Title: PBY1 – Probable tubulin--tyrosine ligase PBY1 in Saccharomyces cerevisiae

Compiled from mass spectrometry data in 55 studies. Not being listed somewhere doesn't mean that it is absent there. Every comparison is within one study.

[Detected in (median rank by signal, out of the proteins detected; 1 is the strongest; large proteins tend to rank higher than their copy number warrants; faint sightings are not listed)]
- meiotic cells [#1100 of 2600 (1 study)]
- cultured cells [#1600 of 3500 (52 studies, middle half 1300 to 2000)]

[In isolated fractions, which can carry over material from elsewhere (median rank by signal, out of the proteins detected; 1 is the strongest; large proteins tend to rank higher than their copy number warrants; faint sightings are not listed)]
- cultured cells, chromatin [#1100 of 4000 (1 study)]

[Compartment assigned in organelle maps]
- cytosol [yeast cells]

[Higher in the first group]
- Zeocin vs untreated, in wild-type cells, in chromatin fraction of alpha-factor G1-arrested Saccharomyces cerevisiae cells: 1.3-fold (n=3)
- 42 °C for 60 min vs 25 °C, Hsf1-depleted Msn2/4-deleted cells, in Saccharomyces cerevisiae cells: 4.5-fold (n=3)
- 37 °C for 60 min vs 25 °C, Hsf1-depleted Msn2/4-deleted cells, in Saccharomyces cerevisiae cells: 2.2-fold (n=3)
- Hsf1 depletion with Msn2/Msn4 deletion vs wild type, at 37 °C for 60 min, in Saccharomyces cerevisiae cells: 2.2-fold (n=3)
- 42 °C for 30 min vs 25 °C, control strain, in Saccharomyces cerevisiae anchor-away strain cells: 1.9-fold (n=3)
- 42 °C for 30 min vs 25 °C, Hsf1-depleted Msn2/4-deleted cells, in Saccharomyces cerevisiae anchor-away strain cells: 3.1-fold (n=3)
- ethanol vs glucose as carbon source, wild type, in Saccharomyces cerevisiae cells: 1.6-fold (n=4)

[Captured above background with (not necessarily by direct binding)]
- Dhh1-TAP pull-down vs total extract, in TAP-tag purifications from Saccharomyces cerevisiae cells vs total protein extract of Saccharomyces cerevisiae cells: 820-fold (n=3)
- Lsm1-TAP pull-down vs total extract, in TAP-tag purifications from Saccharomyces cerevisiae cells vs total protein extract of Saccharomyces cerevisiae cells: 340-fold (n=3)
- Lsm7-TAP pull-down vs total extract, in TAP-tag purifications from Saccharomyces cerevisiae cells vs total protein extract of Saccharomyces cerevisiae cells: 34-fold (n=3)